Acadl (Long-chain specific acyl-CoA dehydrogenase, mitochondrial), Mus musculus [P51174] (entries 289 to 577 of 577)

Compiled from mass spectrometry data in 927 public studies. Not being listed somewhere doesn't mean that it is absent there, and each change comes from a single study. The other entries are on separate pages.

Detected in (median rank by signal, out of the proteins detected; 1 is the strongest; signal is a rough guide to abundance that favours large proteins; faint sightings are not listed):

• hippocampal CA pyramidal cell layer	no. 920 of 3800 (1 study)
• naive CD4+ T cells	no. 930 of 3800 (3 studies, 750 to 1100)
• motor cortex	no. 680 of 2100 (1 study)
• reticulocytes	no. 690 of 2000 (1 study)
• RAW264.7 cells (Mus musculus with Streptococcus suis)	no. 820 of 2800 (1 study)
• NSC-34 cells	no. 1200 of 6300 (1 study)
• morula	no. 880 of 3300 (3 studies, 720 to 1400)
• Th17 cells	no. 1100 of 4600 (2 studies, 600 to 1500)
• nucleus accumbens	no. 650 of 1700 (4 studies, 450 to 920)
• saliva	no. 840 of 2700 (1 study)
• MPC3 cells	no. 830 of 2500 (1 study)
• renal proximal tubule cells	no. 750 of 2000 (1 study)
• MH22a cells	no. 1300 of 6300 (1 study)
• tail tendon	no. 800 of 2300 (1 study)
• caudate putamen	no. 650 of 1500 (1 study)
• IMG microglial cells	no. 1500 of 7700 (2 studies, 1300 to 1700)
• cornea	no. 500 of 880 (1 study)
• somites	no. 1500 of 7500 (1 study)
• inhibitory forebrain neurons	no. 1100 of 3800 (1 study)
• colon tuft cells	no. 500 of 830 (1 study)
• dentate gyrus	no. 1100 of 3800 (2 studies, 980 to 1200)
• cortical neurons	no. 1300 of 5500 (7 studies, 850 to 3600)
• neural retina	no. 1400 of 6200 (2 studies, 1300 to 1600)
• Purkinje cells	no. 950 of 2600 (1 study)
• CT26 cells	no. 860 of 2100 (1 study)
• dentate gyrus granule cell layer	no. 1100 of 3700 (1 study)
• induced regulatory T cells	no. 1200 of 3800 (1 study)
• head	no. 1400 of 5800 (1 study)
• cerebrospinal fluid	no. 840 of 1800 (1 study)
• activated CD4+ T cells	no. 1400 of 4600 (2 studies)
• CLU177 cells	no. 1300 of 4100 (1 study)
• oocytes and preimplantation embryos	no. 1100 of 2600 (1 study)
• retina	no. 1100 of 3100 (15 studies, middle half 870 to 1400)
• medial prefrontal cortex	no. 1000 of 2400 (1 study)
• neural progenitor cells	no. 1000 of 2400 (3 studies, 370 to 2300)
• oocytes	no. 1300 of 3600 (4 studies, 760 to 2000)
• gastruloids	no. 1500 of 5000 (1 study)
• tear fluid	no. 780 of 1300 (2 studies, 590 to 970)
• lens	no. 1200 of 3100 (2 studies, 1200 to 1300)
• full-grown oocytes	no. 1500 of 4200 (1 study)
• intestinal crypts	no. 1400 of 3800 (2 studies, 550 to 2300)
• E0771 cells	no. 1900 of 6000 (1 study)
• Pfa1 embryonic fibroblasts	no. 1300 of 2800 (1 study)
• 8-cell embryo	no. 1600 of 3900 (2 studies, 1300 to 1900)
• cortical projection neurons	no. 950 of 1400 (1 study)
• cortical neurons (Mus musculus with West Nile virus)	no. 1900 of 4800 (1 study)
• embryo head	no. 2300 of 7400 (1 study)
• round spermatids	no. 2100 of 6100 (2 studies, 1900 to 2300)
• Pfa1 cells	no. 1700 of 4100 (1 study)
• primary neurons	no. 2600 of 9200 (1 study)
• embryo	no. 2000 of 5400 (2 studies, 990 to 3100)
• pluripotent stem cells	no. 2400 of 7000 (1 study)
• hippocampal graft (Homo sapiens with Mus musculus)	no. 2600 of 7600 (1 study)
• cultured hippocampal neurons	no. 2200 of 4400 (1 study)
• embryonic cerebral cortex	no. 2800 of 6200 (2 studies, 2600 to 3000)
• embryonic stem cells	no. 2700 of 5000 (21 studies, middle half 2200 to 3100)
• retinal progenitor cells	no. 2600 of 4700 (1 study)
• MII oocytes	no. 3000 of 5200 (2 studies, 2600 to 3400)
• CGR8 cells	no. 3200 of 6000 (1 study)
• late 2-cell embryo	no. 3100 of 5200 (2 studies, 2700 to 3500)
• late 1-cell embryo	no. 3300 of 5200 (2 studies, 2800 to 3700)
• neocortex	no. 3400 of 5100 (1 study)

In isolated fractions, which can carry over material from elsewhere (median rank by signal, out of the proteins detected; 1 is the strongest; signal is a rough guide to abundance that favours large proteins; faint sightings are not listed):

• brown adipocytes, mitochondria	no. 6 of 3200 (1 study)
• brown adipose tissue, mitochondria	no. 11 of 1100 (7 studies, 5 to 26)
• heart left ventricle, soluble fraction	no. 24 of 3800 (1 study)
• small intestine, extracellular vesicles	no. 12 of 900 (1 study)
• heart, mitochondria	no. 28 of 890 (16 studies, middle half 18 to 57)
• mesothelial cells, membranes	no. 81 of 6000 (1 study)
• liver, cytoplasm	no. 87 of 6600 (1 study)
• kidney, mitochondria	no. 37 of 1100 (2 studies, 27 to 47)
• skeletal muscle, cytosol	no. 44 of 1500 (1 study)
• bone marrow, membranes	no. 120 of 8500 (1 study)
• kidney, nuclear extract	no. 120 of 7200 (1 study)
• kidney, extracted fraction	no. 73 of 2300 (1 study)
• heart, membranes	no. 94 of 3800 (2 studies, 94 to 95)
• liver, nuclear extract	no. 140 of 6500 (1 study)
• gastrocnemius muscle, soluble fraction	no. 120 of 4300 (1 study)
• skeletal muscle, mitochondria	no. 48 of 680 (2 studies, 41 to 56)
• liver, mitochondria	no. 76 of 1600 (9 studies, middle half 62 to 110)
• kidney tubular epithelial cells, mitochondria	no. 71 of 1400 (1 study)
• splenic dendritic cells, intracellular compartment	no. 80 of 1500 (1 study)
• lung, nuclear extract	no. 180 of 7400 (1 study)
• primary hepatocytes, culture medium	no. 130 of 2900 (1 study)
• gonadal white adipocytes, culture medium	no. 210 of 6900 (1 study)
• hepatic stellate cells, membranes	no. 160 of 3900 (1 study)
• mesothelial cells, cytosol	no. 140 of 2600 (1 study)
• liver, membranes	no. 170 of 3500 (1 study)
• heart, amyloid fibrils	no. 51 of 310 (1 study)
• heart, decellularized extracellular matrix	no. 170 of 2600 (1 study)
• small intestinal epithelial cells, membranes	no. 270 of 6400 (1 study)
• brain microvessels, microvascular fragments	no. 330 of 9100 (1 study)
• primary hepatocytes, insoluble fraction	no. 180 of 2200 (1 study)
• urinary bladder, integral membranes	no. 180 of 1800 (1 study)
• triceps brachii muscle, soluble fraction	no. 110 of 720 (1 study)
• embryonic fibroblasts, membranes	no. 280 of 3700 (1 study)
• skeletal muscle, integral membranes	no. 150 of 1100 (1 study)
• skeletal muscle, soluble fraction	no. 250 of 3100 (1 study)
• lung, soluble fraction	no. 200 of 1900 (1 study)
• heart, integral membranes	no. 150 of 1100 (1 study)
• primary myoblasts, cytoplasm	no. 300 of 3800 (1 study)
• skeletal muscle, myofibrillar fraction	no. 160 of 1100 (1 study)
• brain, mitochondria	no. 260 of 2400 (3 studies, 180 to 360)
• triceps brachii muscle, myofibrillar fraction	no. 110 of 460 (1 study)
• C2C12 cells, cytoplasm	no. 440 of 6900 (1 study)
• liver, extracellular vesicles	no. 210 of 1400 (1 study)
• lung, insoluble fraction	no. 260 of 2000 (1 study)
• striatum, synaptic mitochondria	no. 190 of 1000 (1 study)
• striatum, synaptosomes	no. 600 of 7800 (1 study)
• hippocampus, synaptosomes	no. 450 of 3900 (4 studies, 290 to 1100)
• pancreas, soluble fraction	no. 460 of 4000 (1 study)
• synaptosomes	no. 360 of 2300 (2 studies, 340 to 380)
• iKras PDAC cells, OOPS organic phase	no. 390 of 2600 (1 study)
• reprogrammed hepatocytes, culture medium	no. 310 of 1700 (1 study)
• lung, extracellular vesicles	no. 470 of 3600 (1 study)
• brain and spinal cord, myelin	no. 520 of 4400 (1 study)
• lung, integral membranes	no. 370 of 2200 (1 study)
• M1 myeloid leukemia cells, cell surface	no. 250 of 990 (1 study)
• pancreas, extracellular matrix-enriched fraction	no. 280 of 1200 (1 study)
• sciatic nerve, myelin	no. 260 of 1000 (1 study)
• liver, extracellular matrix	no. 440 of 2800 (1 study)
• hippocampus, P2 membrane fraction	no. 460 of 2900 (1 study)
• kidney, integral membranes	no. 360 of 1700 (1 study)
• cerebral cortex, synaptoneurosomes	no. 640 of 5500 (2 studies, 280 to 990)
• skeletal muscle, insoluble fraction	no. 370 of 1800 (1 study)
• hepatocytes, culture medium	no. 330 of 1400 (1 study)
• splenic dendritic cells, plasma membrane	no. 330 of 1400 (1 study)
• cerebellar neurons, axons	no. 320 of 1100 (1 study)
• inferior colliculus, synaptosome-enriched P2 fraction	no. 700 of 4700 (1 study)
• brain, synaptic vesicles	no. 570 of 3100 (1 study)
• 8661 pancreatic cancer cells, culture medium	no. 520 of 2600 (1 study)
• liver, nucleus	no. 550 of 2800 (1 study)
• cerebral cortex, synaptosomes	no. 840 of 6400 (2 studies, 550 to 1100)
• tail tendon, soluble fraction	no. 550 of 2600 (1 study)
• Engelbreth-Holm-Swarm sarcoma, extracellular matrix	no. 460 of 1600 (1 study)
• adipocytes, extracellular vesicles	no. 480 of 1800 (1 study)
• brain, synaptoneurosomes	no. 810 of 4300 (1 study)
• cerebellum, synaptic membranes	no. 710 of 3000 (1 study)
• frontal cortex, synaptosomes	no. 690 of 2800 (1 study)
• hippocampus, cytosol	no. 1200 of 7800 (1 study)
• hippocampus, FACS-sorted mossy fiber synaptosomes	no. 660 of 2400 (1 study)
• intestinal organoids, mitochondria	no. 730 of 2700 (1 study)
• GT1-7 cells, mitochondria	no. 840 of 3400 (1 study)
• hepatic stellate cells, cytosol	no. 810 of 3100 (1 study)
• brain, membranes	no. 940 of 4000 (2 studies, 860 to 1000)
• retina, membranes	no. 990 of 4200 (1 study)
• bone marrow, cytoplasm	no. 1600 of 7300 (1 study)
• cerebral cortex, cytosol	no. 1700 of 8200 (1 study)
• small intestinal epithelial cells, cytosol	no. 1400 of 4900 (1 study)
• cortical neuron soma, soma	no. 1700 of 5800 (1 study)

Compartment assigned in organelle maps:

• mitochondrion	cortical neurons, liver, E14TG2a cells, RAW264.7 cells

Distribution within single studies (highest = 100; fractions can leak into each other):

• brown adipose tissue mitochondria 100, heart mitochondria 79, kidney mitochondria 23, liver mitochondria 21
• right ventricle 100, left ventricle 84, left atrium 40, right atrium 40
• heart 100, kidney 70, liver 51, skeletal muscle 46, down to cerebellum 35
• kidney 100, lung 57, spleen 6, thymus 4
• blastocyst 100, morula 32, 8-cell embryo 22, 4-cell embryo 13, down to late 1-cell embryo 12
• skeletal muscle 100, muscle-tendon junction 79, tendon 30
• cultured microglia 100, BV-2 cells 52, microglia 43
• kidney 100, liver 65, brain 21
• heart 100, skeletal muscle 19, kidney 10, subcutaneous white adipose tissue 8, down to spleen 2
• dorsal spinal cord 100, dorsal root ganglion 89, paw skin 42, sciatic nerve 42
• posterior presomitic mesoderm 100, anterior presomitic mesoderm 65, somites 45
• fractions of 4T1 cells: motile vesicles 100, blebbisomes 74, 2800 g pellet 39, large extracellular vesicles 12, down to small extracellular vesicles 1

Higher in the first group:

• 8-cell embryo vs 4-cell embryo [mouse oocytes and preimplantation embryos]: 1.7-fold (n=3)
• trametinib plus nintedanib (3 days) vs untreated [secreted proteins in concentrated culture supernatant of mouse 9091 pancreatic cancer cells]: 2.2-fold (n=3)
• trametinib plus nintedanib (7 days) vs untreated [secreted proteins in concentrated culture supernatant of mouse 9091 pancreatic cancer cells]: 5.5-fold (n=3)
• obese vs lean mice, SEC-isolated AdEVs [adipocyte-derived extracellular vesicles from epididymal white adipose tissue of male C57BL/6J mice, isolated by size-exclusion chromatography]: 4.2-fold (n=4)
• voluntary wheel running vs sedentary, male mice at ZT4 [biceps femoris muscle of young mice]: 1.7-fold (n=3)
• voluntary wheel running vs sedentary, male mice at ZT16 [biceps femoris muscle of young mice]: 1.5-fold (n=3)
• voluntary wheel running vs sedentary, female mice at ZT4 [biceps femoris muscle of young mice]: 1.7-fold (n=3)
• voluntary wheel running vs sedentary, female mice at ZT16 [biceps femoris muscle of young mice]: 1.8-fold (n=3)
• blastocyst vs full-grown oocyte [blastocysts from C57BL/6J female x PWK/PhJ male mice, cultured in vitro from 8-cell embryos vs full-grown oocytes of C57BL/6J female mice]: 25-fold (n=2)
• Candida albicans infection (5 days) vs PBS injection [flow-sorted bone marrow neutrophils of adult mice]: 1.8-fold (n=3)
• 12 weeks high-fat diet vs chow diet, in wild type [brown adipose tissue of mice]: 1.4-fold (n=4)
• CpG ODN 1668 vs vehicle control [CD8+ T cells from mouse spleen expanded ex vivo]: 1.6-fold (n=5)
• DSS colitis day 80 vs healthy [decellularized extracellular matrix of colon from mice]: 1.7-fold (n=5)
• CYLD-deficient vs wild-type, day 3 of reprogramming [mouse embryonic fibroblasts and early iPSC colonies during reprogramming with Yamanaka factors]: 1.9-fold (n=3)
• Clpp knockout vs control, both with non-targeting siRNA [immortalized mouse embryonic fibroblasts]: 1.6-fold (n=3)
• Lonp1 siRNA knockdown (48 h) vs non-targeting siRNA [immortalized mouse embryonic fibroblasts]: 1.7-fold (n=3)
• Clpp knockout plus Lonp1 knockdown vs control [immortalized mouse embryonic fibroblasts]: 2.2-fold (n=3)
• 72 h of epiblast-like cell induction vs untreated [mouse embryonic stem cells (E14TG2a) differentiated towards epiblast-like cells]: 1.8-fold (n=4)
• epiblast-like stem cells (72 h) vs 2iL ground state [mouse E14Tg2a embryonic stem cells]: 1.7-fold (n=3)
• 2iL to serum/LIF for 3 days vs 2iL [mouse E14Tg2a embryonic stem cells]: 1.8-fold (n=3)
• 2iL to serum/LIF for 7 days vs 2iL [mouse E14Tg2a embryonic stem cells]: 1.8-fold (n=3)
• CHIR99021 only (PD0325901 withdrawn) for 3 days vs 2iL [mouse E14Tg2a embryonic stem cells]: 1.8-fold (n=3)
• epiblast-like cells (48 h differentiation) vs naive embryonic stem cells, both wild type [epiblast-like cells differentiated for 48 h from mouse J1 embryonic stem cells vs naive mouse J1 embryonic stem cells cultured in 2i/LIF]: 1.8-fold (n=3)
• COX10 knockout vs wild type [gastrocnemius muscle of adult male mice]: 2.7-fold (n=3)
• hypoxia (10% O2) 48 h vs normoxia [mouse HL-1 cardiomyocyte cells]: 1.9-fold (n=3)
• day 4 neutrophils vs day 0 progenitors, control cells [neutrophils differentiated from mouse Hoxb8 cells for 4 days vs mouse Hoxb8 cell-derived progenitors, before differentiation]: 2.2-fold (n=3)
• differentiated enterocyte-like state (Wnt inhibition with IWP-2) vs crypt-like state (Wnt stimulation with CHIR99021) [mini-gut organoids grown from mouse Lgr5+ intestinal stem cells in Matrigel]: 2.5-fold (n=3)
• differentiated (Wnt inhibition, IWP-2) vs crypt-like (Wnt stimulation, CHIR99021) [mini-gut organoids grown in Matrigel from mouse Lgr5+ intestinal stem cells]: 2.5-fold (n=3)
• 4-OHT-induced Cdk8 deletion (Cdk8/19 knockout) vs ethanol vehicle [small intestinal organoids from VillinCreER T2 Cdk8 flox/flox Cdk19 knockout mice]: 1.6-fold (n=3)
• 4 weeks vs 1 week of age [kidney of C57BL/6J mice]: 2-fold (n=10)
• K6W-Ub transgenic vs wild type, at postnatal day 1 [whole lenses of postnatal day 1 C57BL/6J mice]: 1.4-fold (n=3)
• DEN-induced tumor vs saline-treated liver [mitochondria isolated from liver of adult C3H/HeJ mice]: 1.7-fold (n=8)
• IMT vs vehicle, both on a chow diet [liver tissue of adult male C57BL/6N mice on a chow diet]: 1.6-fold (n=3)
• IMT vs vehicle, both on a high-fat diet [liver tissue of adult male C57BL/6N mice on a high-fat diet]: 1.9-fold (n=3)
• lanifibranor (30 mg/kg, 21 days) vs vehicle [liver of female Lal-/- (lysosomal acid lipase-deficient) mice]: 2.2-fold (n=4)
• lorlatinib vs DMSO [mouse lung tumor-derived cells expressing Eml4-Alk variant 3]: 1.9-fold (n=4)
• 4F mini-oocytes (day 21) vs in vivo fully grown oocytes [oocyte-like cells (mini-oocytes) induced in culture from mouse embryonic stem cells vs fully grown oocytes collected from ovaries of mice]: 2.1-fold (n=3)
• 8F mini-oocytes (day 21) vs in vivo fully grown oocytes [oocyte-like cells (mini-oocytes) induced in culture from mouse embryonic stem cells vs fully grown oocytes collected from ovaries of mice]: 1.6-fold (n=3)
• morula vs 8-cell embryo [mouse oocytes and pre-implantation embryos, zona pellucida removed]: quantified only in Morula (n=2)
• CpG vs mock [MutuDC dendritic cell line from mouse]: 1.6-fold (n=3)
• valinomycin with oleic acid vs valinomycin alone [mouse NIH-3T3 fibroblasts]: 4.8-fold (n=3)
• 24 h 2D culture of primary hepatocytes vs whole liver [primary hepatocytes isolated from liver of adult male C57BL/6NTac mice and 2D-cultured vs liver of adult male C57BL/6NTac mice]: 2-fold (n=8)
• ERK inhibitor (24 h) vs DMSO [primary myoblasts isolated from mouse gastrocnemius muscle and expanded in culture]: 2.6-fold (n=3)
• Mfn2 knockout vs control, at 8 weeks [YFP-high sorted Purkinje neurons of mice]: 1.8-fold (n=3)
• voluntary wheel running vs sedentary, female mice at ZT16 [quadriceps muscle of young mice]: 1.5-fold (n=3)
• DMXAA (4 h) vs DMSO [serum-free conditioned medium of mouse RAW264.7 macrophage cells]: 2.4-fold (n=3)
• IFN-γ activation vs resting [phagosomes isolated from RAW264.7 mouse macrophages]: 2.2-fold (n=3)
• dietary restriction vs ad libitum feeding [small intestinal crypts of young mice]: 1.9-fold (n=4)
• high-fat diet vs control diet [subcutaneous white adipose tissue of adult male C57BL/6 mice]: 1.6-fold (n=6)
• cold (5 °C) vs thermoneutral (30 °C), 3 weeks [subcutaneous white adipose tissue of male C57BL/6J mice]: 5.8-fold (n=5)
• Mov10l1 conditional knockout vs littermate control [testes of adult mice]: 1.6-fold (n=5)
• exercise training vs sedentary [triceps muscle of mice]: 1.6-fold (n=5)
• 5% protein vs 20% protein diet, both high-carbohydrate, wild type [white adipose tissue of mice]: 3.1-fold (n=4)

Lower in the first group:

• low-quality vs standard-quality feeder layer, medium at 16 h [conditioned medium of lethally irradiated mouse 3T3-J2 fibroblast feeder cells]: 3.5-fold (n=3)
• Lactobacillus reuteri lysate vs untreated, day 8 of differentiation [3T3-L1 adipocytes differentiated in culture]: 1.6-fold (n=4)
• LPS + IL-4 stimulation vs naive [primary B cells from mouse lymph nodes, activated in culture]: 1.5-fold (n=3)
• Cct8 knockout vs wild type, resting [naive CD4 T cells sorted from lymph nodes of mice]: 1.8-fold (n=3)
• CD3/CD28 stimulation for 48 h vs not stimulated, Foxk1 knockout [CD8+ T cells from wild-type mice]: 1.6-fold (n=4)
• neonatal vs normal-hearing adult [cochleae of male BALB/c mice vs cochleae of adult male BALB/c mice]: 2.6-fold (n=3)
• Usp30 knockout vs wild type, IL-2 maintained [in vitro activated cytotoxic T lymphocytes from mouse, maintained in IL-2]: 4.4-fold (n=4)
• Usp30 knockout vs wild type, both restimulated with anti-CD3 for 4.5 h [in vitro activated cytotoxic T lymphocytes from mouse, maintained in IL-2]: 3.8-fold (n=4)
• Usp30 knockout vs wild type, both restimulated with anti-CD3 for 4.5 h plus cycloheximide [in vitro activated cytotoxic T lymphocytes from mouse, maintained in IL-2]: 4.6-fold (n=4)
• medium from Atg7 knockout adipocytes vs medium from wild type adipocytes, both on high-fat diet [medium conditioned for 24 h by gonadal white adipose tissue adipocytes from high-fat-diet-fed mice]: 1.8-fold (n=4)
• Kras G12D induction (doxycycline 24 h) vs uninduced [RNA-crosslinked protein interface fraction (OOPS) of mouse iKras pancreatic ductal adenocarcinoma cells]: 2-fold (n=6)
• Pam3CSK4 priming then transfected Kdo2-lipid A vs untreated [immortalized bone-marrow-derived macrophages from mice]: 1.5-fold (n=3)
• Pam3CSK4 priming then transfected lipid IVa vs untreated [immortalized bone-marrow-derived macrophages from mice]: 2.6-fold (n=3)
• LPS (6 h) vs untreated [immortalized mouse macrophages (wild type)]: 2.3-fold (n=3)
• LPS (24 h) vs untreated [immortalized mouse macrophages (wild type)]: 2.1-fold (n=3)
• LPS (6 h) vs untreated, in MARCKS knockout cells [immortalized mouse macrophages with CRISPR MARCKS knockout]: 2-fold (n=3)
• LPS (24 h) vs untreated, in MARCKS knockout cells [immortalized mouse macrophages with CRISPR MARCKS knockout]: 2.3-fold (n=3)
• unilateral ureteral obstruction vs sham operation [kidney of adult mice]: 3.4-fold (n=5)
• SEKI melanoma xenograft cachexia vs tumour-free controls, females [liver of BALB/c nude mice]: 1.5-fold (n=2)
• MYC-driven hepatocellular carcinoma (MYC on) vs normal liver (MYC off) [liver of LAP-tTA/tetO-MYC mice]: 3.8-fold (n=9)
• hepatocyte Tsc1 knockout vs wild type [livers of adult female mice after 24 h fasting]: 1.4-fold (n=4)
• hepatocyte Tsc1 knockout with RagA GTP vs wild type [livers of adult female mice after 24 h fasting]: 2.1-fold (n=4)
• hepatocyte-specific Atg7 knockout vs control [cytoplasmic fraction of livers from 3-month-old C57BL/6 mice]: 1.7-fold
• hepatocyte Atg7 knockout with p62 S351A vs control [cytoplasmic fraction of livers from 3-month-old C57BL/6 mice]: 1.6-fold
• day 21 vs day 7 of osteogenic differentiation [matrix vesicles isolated from extracellular matrix of MC3T3-E1 mouse osteoblast cultures]: 1.9-fold (n=3)
• 24 h activation with anti-CD3/CD28 vs resting, young mice [naive CD4+ T cells purified from spleens of mice]: 1.8-fold (n=3)
• valinomycin vs vehicle [mouse NIH-3T3 fibroblasts]: 19-fold (n=3)
• postnatal day 5 vs day 2 [oocytes isolated from mouse ovaries]: 2.2-fold (n=6)
• postnatal day 10 vs day 5 [oocytes isolated from mouse ovaries]: 2-fold (n=6)
• postnatal day 15 vs day 10 [oocytes isolated from mouse ovaries]: 1.9-fold (n=6)
• Mycobacterium abscessus infection vs uninfected [microvesicles isolated from culture medium of mouse RAW 264.7 macrophages]: 2-fold (n=3)
• Pkp2 conditional knockout vs control [right ventricle of mice]: 1.6-fold (n=5)
• homozygous R349P desmin knock-in vs wild type, type I fibers [laser-microdissected type I fibers of soleus and tibialis anterior muscle from mice]: 4.3-fold (n=3)
• homozygous R349P desmin knock-in vs wild type, type IIa fibers [laser-microdissected type IIa fibers of soleus and tibialis anterior muscle from mice]: 3.4-fold (n=3)
• activated (CD11a-positive) vs control (CD11a-negative) CD4+ T cells, in P2rx7 knockout mice [flow-sorted splenic CD4+ T cells from Plasmodium chabaudi-infected mice at day 6 of infection]: 1.6-fold (n=3)
• corneal abrasion (18 h) vs basal, in Pax6+/+ mice [tears of adult female mice]: 1.6-fold (n=5)
• corneal abrasion (18 h) vs basal, in Pax6+/- mutant mice [tears of adult female mice]: 1.6-fold (n=5)

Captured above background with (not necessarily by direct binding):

• Twinkle-APEX2 vs empty vector [APEX2 proximity-labelling streptavidin pull-downs from mouse C2C12 myoblasts]: 25-fold (n=3)
• Twinkle-K320E-APEX2 vs empty vector [APEX2 proximity-labelling streptavidin pull-downs from mouse C2C12 myoblasts]: 22-fold (n=3)
• APEX2-CCNF biotinylation with biotin-phenol vs without biotin-phenol [streptavidin pull-downs from mouse N2a cells stably expressing myc-APEX2-CCNF]: quantified only in with biotin-phenol (n=3)
• SSBP1 antibody vs PABPC1 antibody [antibody-guided proximity-labeling pull-downs from mouse RAW264.7 macrophage cells]: 3-fold (n=3)
• TurboID-TTP pull-down vs TurboID alone, both after epoxomicin for 4 h [streptavidin pull-downs of biotinylated proteins from mouse RAW264.7 macrophage cells expressing TurboID]: 3.3-fold (n=3)

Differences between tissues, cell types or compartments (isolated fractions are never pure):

• big EVs vs small EVs [Mus musculus 4T1 cells]: quantified only in big EVs (n=3)
• MoVes vs small EVs [extracellular vesicles from mouse 4T1 breast cancer cells]: 140-fold higher (n=3)
• MoVes vs large EVs [extracellular vesicles from mouse 4T1 breast cancer cells]: 6.8-fold higher (n=3)
• pericentric heterochromatin vs whole nuclei, brain [Mus musculus brain]: quantified only in brain nuclei (n=3)
• brain capillary fraction vs whole brain lysate [Mus musculus]: 6-fold higher (n=4)
• isolated brain endothelial cells vs full brain tissue [Mus musculus]: 3.6-fold higher (n=4)
• cerebellum vs hippocampus, males [Mus musculus synaptic membranes]: 2-fold higher (n=4)
• cerebellum vs frontal cortex [Mus musculus]: 1.6-fold higher (n=8)
• GFP-positive interneurons vs GFP-negative cells, both from sham mice [Mus musculus]: 2-fold lower (n=6)
• GFP-positive interneurons vs GFP-negative cells, both sham [Mus musculus]: 2.7-fold lower (n=6)
• RFP-positive vs reporter-negative cells [FACS-sorted cells from mouse embryonic stem cell-derived gastruloids]: 1.6-fold higher (n=3)
• heart vs skeletal muscle mitochondria, fed [Mus musculus mitochondria]: 1.9-fold higher (n=5)
• heart vs skeletal muscle [Mus musculus]: 2.1-fold higher (n=4)
• kidney vs brain [Mus musculus]: 2.1-fold higher (n=2)
• kidney vs brain [Mus musculus]: 4.7-fold higher (n=2)
• left atrium vs left ventricle [heart tissue of mice]: 2-fold lower (n=3)
• Lgr5-high cells vs Lgr5-low cells [Mus musculus]: 2-fold lower (n=12)
• liver vs heart [Mus musculus mitochondria]: 3.7-fold lower (n=5)
• liver vs kidney [Mus musculus]: 1.4-fold lower (n=4)
• liver vs brain [Mus musculus]: 1.6-fold higher (n=2)
• pericentric heterochromatin vs whole nuclei, liver [Mus musculus liver]: quantified only in liver nuclei (n=3)
• liver vs brain [Mus musculus]: 3.1-fold higher (n=2)
• lung vs kidney [Mus musculus]: 2.1-fold lower (n=3)
• lung vs liver, ZT10 [Mus musculus nuclear extract]: 2.7-fold lower (n=3)
• right atrium vs right ventricle [heart tissue of mice]: 2.4-fold lower (n=3)
• TIS vs parental cell lysate [Mus musculus T-cell blasts]: 5.5-fold lower (n=3)
• exosomes vs parental cell lysate [Mus musculus T-cell blasts]: 16-fold lower (n=3)
• TIS vs parental cell lysate [Mus musculus T-cell blasts]: 6.6-fold lower (n=3)
• exosomes vs parental cell lysate [Mus musculus T-cell blasts]: 7.5-fold lower (n=3)
• tendon vs central muscle [soleus muscle of mice, dissected into parts]: 3.1-fold lower (n=4)
• tendon vs muscle-tendon junction [soleus muscle of mice, dissected into parts]: 2.6-fold lower (n=4)
• thymus vs spleen [Mus musculus]: 1.9-fold lower (n=3)